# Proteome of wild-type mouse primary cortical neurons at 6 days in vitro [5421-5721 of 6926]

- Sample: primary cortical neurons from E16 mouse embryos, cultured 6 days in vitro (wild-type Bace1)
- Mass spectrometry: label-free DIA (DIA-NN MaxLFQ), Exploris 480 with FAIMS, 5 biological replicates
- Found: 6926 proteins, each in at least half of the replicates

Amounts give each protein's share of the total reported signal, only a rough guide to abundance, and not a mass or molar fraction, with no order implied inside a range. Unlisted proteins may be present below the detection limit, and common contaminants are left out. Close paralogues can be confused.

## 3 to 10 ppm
Symbol	Protein id
Abcc4	E9Q236
Actn2	Q9JI91
Aff4	Q9ESC8
Ahdc1	Q6PAL7
Aldh16a1	Q571I9
Aldh1a3	Q9JHW9
Alg8	Q6P8H8
Ambra1	A2AH22
Amn1	B8JKV0
Ap4e1	Q80V94
Arhgap44	Q5SSM3
Arhgef17	Q80U35
Arhgef40	Q3UPH7
Arl6ip4	Q9JM93
Armt1	A6H630
Arrb2	Q91YI4
Atxn3	Q9CVD2
Aven	Q9D9K3
AW551984	Q8BGF0
B3galnt1	Q920V1
B4gat1	Q8BWP8
Bag3	Q9JLV1
Baz1b	Q9Z277
Bcl2	P10417
Bloc1s5	Q8R015
Bltp2	Q5SYL3
Bptf	A2A654
Btd	Q8CIF4
Cachd1	Q6PDJ1
Cav1	P49817
Cbx4	O55187
Cbx8	Q9QXV1
Ccdc174	Q3U155
Ccdc85a	Q5SP85
Ccdc91	Q9D8L5
Ccny	Q8BGU5
Cd1d1	P11609
Cdk14	O35495
Cdk17	Q8K0D0
Cfap298	Q8BL95
Cibar1	Q8BP22
Clvs2	Q8BG92
Cnot4	Q8BT14
Cnot6	Q8K3P5
Coq5	Q9CXI0
Coro2a	Q8C0P5
Cpox	P36552
Cutc	Q9D8X1
Cyth1	Q9QX11
Daglb	Q91WC9
Dars2	Q8BIP0
Dcaf1	Q80TR8
Dcaf6	Q9DC22
Decr2	Q9WV68
Dglucy	Q8BH86
Dlgap1	Q9D415
Dnaaf9	Q7TT23
Dnajb14	Q149L6
Dnal1	Q05A62
Dop1a	Q8BL99
Dpagt1	P42867
Dpp9	Q8BVG4
Dpy30	Q99LT0
Ears2	Q9CXJ1
Eif4enif1	Q9EST3
Ep300/Crebbp	B2RWS6
Epdr1	Q99M71
Epg5	Q80TA9
Ercc4	Q9QZD4
Ercc6l	Q8BHK9
F3	P20352
F8a1	Q00558
Fam110b	Q8C739
Fam114a1	Q9D281
Fam20c	Q5MJS3
Fam219a	Q9D772
Fam78b	Q8BQN5
Fbxo6	Q9QZN4
Fcsk	Q7TMC8
Fem1b	Q9Z2G0
Fhl3	Q9R059
Fkbpl	O35450
Fndc3b	Q6NWW9
Gab1	Q9QYY0
Garnl3	Q3V0G7
Gatad2a	Q8CHY6
Gcfc2	Q8BKT3
Gfm2	Q8R2Q4
Glrx5	Q80Y14
Gna12	P27600
Golph3l	Q8R088
Gpam	Q61586
Gprin3	Q8BWS5
Grid1	Q61627
Grm7	Q68ED2
Gtf2h2	Q9JIB4
Gtf2h3	Q8VD76
Gtpbp8	Q9CY28
Hcn4	O70507
Hemk2	Q6SKR2
Herc2	Q4U2R1
Hexd	Q3U4H6
Hmgn3	Q9DCB1
Hook2	Q7TMK6
Icam5	Q60625
Ift56	Q8BS45
Igfbp3	P47878
Igfbpl1	Q80W15
Ikbip	Q9DBZ1
Ints6	Q6PCM2
Ipo13	Q8K0C1
Ireb2	Q811J3
Itga3	Q62470
Kat5	Q8CHK4
Kbtbd4	Q8R179
Kcnd2	Q9Z0V2
Kcnq2	Q9Z351
Kctd15	Q8K0E1
Kctd18	E0CZ26
Kdm4a	Q8BW72
Khdc4	Q3TCX3
Kif11	Q6P9P6
Krr1	Q8BGA5
Lamb1	P02469
Larp6	Q8BN59
Lcp1/Pls3	Q61233
Limk1	P53668
Lpin1	Q91ZP3
Lpp	Q8BFW7
Lrfn2	Q80TG9
Lrrc14	Q8VC16
Lrrc41	Q8K1C9
Lsg1	Q3UM18
Lyrm7	Q9DA03
Lysmd2	Q9D7V2
Mafg	O54790
Magi3	Q9EQJ9
Map2k5	Q9WVS7
Map3k2	Q61083
Mapk14	P47811
Mdc1	Q5PSV9
Med19	Q8C1S0
Mgat5	Q8R4G6
Mid1ip1	Q9CQ20
Mkln1	O89050
Mmp14	P53690
Mphosph6	Q9D1Q1
Mrpl30	Q9D7N6
Mrps11	Q9DCA2
Mrps21	P58059
Mtfp1	Q9CRB8
Nadk	P58058
Ncapd2	Q8K2Z4
Ncapg	E9PWG6
Ncaph	Q8C156
Nectin3	Q9JLB9
Nek4	Q9Z1J2
Neurl4	Q5NCX5
Nlgn1	Q99K10
Notch1	Q01705
Nyap1	Q6PFX7
Optn	Q8K3K8
Or8i2	A2AVB5
Oxnad1	Q8VE38
Paat	Q9D2Q3
Pabir1	Q9DB52
Paox	Q8C0L6
Pars2	Q8CFI5
Pcdhac2	Q91Y09
Pcf11	G3X9Z4
Pdgfa	P20033
Pdk2	Q9JK42
Phc3	Q8CHP6
Phf2	Q9WTU0
Phospho2	Q9D9M5
Phyhip	Q8K0S0
Pias2	Q8C5D8
Pir	Q9D711
Pja1	O55176
Pkp1	P97350
Plekha6	Q7TQG1
Plod2	Q9R0B9
Plxdc2	Q9DC11
Plxnc1	Q9QZC2
Poglut3	G5E897
Pola1	P33609
Pold2	O35654
Pold3	Q9EQ28
Ppfibp1	Q8C8U0
Ppp1r13b	Q62415
Ppp1r3f	Q9JIG4
Ppp4r3b	Q922R5
Prkcg	P63318
Ptcd2	Q8R3K3
Ptgr3	Q8BGC4
Ptk2b	Q9QVP9
Ptpdc1	Q6NZK8
Ptprr	Q62132
Qpctl	Q8BH73
R3hcc1l	Q8BJM3
R3hdm1	E9Q9Q2
Rab28	Q99KL7
Rab32	Q9CZE3
Rad50	P70388
Rasal2	E9PW37
Rasgrf2	P70392
Rbck1	Q9WUB0
Rbpj	P31266
Reep3	Q99KK1
Rell1	Q8K2J7
Retreg3	Q9CQV4
Rilpl2	Q99LE1
Riok1	Q922Q2
Ripor2	Q80U16
Rmnd1	Q8CI78
Rnaseh2c	Q9CQ18
Rnf213	E9Q555
Rnf7	Q9WTZ1
Rps6ka2	Q9WUT3
Rpusd2	Q149F1
Rrm2b	Q6PEE3
Rxrb	P28704
Sanbr	Q68FF0
Sat2	Q6P8J2
Scly	Q9JLI6
Sde2	Q8K1J5
Sdhaf1	Q3U276
Sepsecs	Q6P6M7
Sesn3	Q9CYP7
Sgsm3	Q8VCZ6
Shank1	D3YZU1
Shisa7	Q8C3Q5
Sipa1l1	Q8C0T5
Slc12a4	Q9JIS8
Slc12a7	Q9WVL3
Slc15a4	Q91W98
Slc20a1	Q61609
Slc25a19	Q9DAM5
Slc25a36	Q922G0
Slc38a10	Q5I012
Slc43a2	Q8CGA3
Slc5a3	Q9JKZ2
Slc7a2	P18581
Smg6	P61406
Smg9	Q9DB90
Smim12	Q78RX3
Snupn	Q80W37
Snx13	Q6PHS6
Snx14	Q8BHY8
Sorbs3	Q9R1Z8
Sowahc	Q8C0J6
Sp4	Q62445
Spen	Q62504
St8sia3	Q64689
Stambp	Q9CQ26
Stau2	Q8CJ67
Stk11	Q9WTK7
Stk38l	Q7TSE6
Syt6	Q9R0N8
Tab3	Q571K4
Tamm41	Q3TUH1
Tceal1	Q921P9
Tiam2	Q6ZPF3
Tmed8	Q3UHI4
Tmem143	Q8VD26
Tnfrsf21	Q9EPU5
Tnrc6a	Q3UHK8
Trim35	Q8C006
Trim44	Q9QXA7
Trip4	Q9QXN3
Tspan15	F7BWT7
Tspan31	Q9CQ88
Tspyl5	Q69ZB3
Ttbk1	Q6PCN3
Ttc33	Q9D6K7
Tti2	Q8BGV4
Ttpal	Q9D3D0
Txndc16	Q7TN22
Ube3b	Q9ES34
Unc5c	O08747
Urgcp	Q5NCI0
Usp16	Q99LG0
Usp28	Q5I043
Virma	A2AIV2
Vps13b	Q80TY5
Vps13d	B1ART2
Wdr45	Q91VM3
Yju2	Q9D6J3
Zbed3	Q9D0L1
Zbtb14	Q08376
Zbtb20	Q8K0L9
Zc3h18	Q0P678
Zc3hc1	Q80YV2
Zdbf2	Q5SS00
Zdhhc2	P59267
Zdhhc21	Q9D270
Zfand1	Q8BFR6
Zfta	Q4VA45
Znf22	Q9ERU3
Znf532	Q6NXK2
Znfx1	Q8R151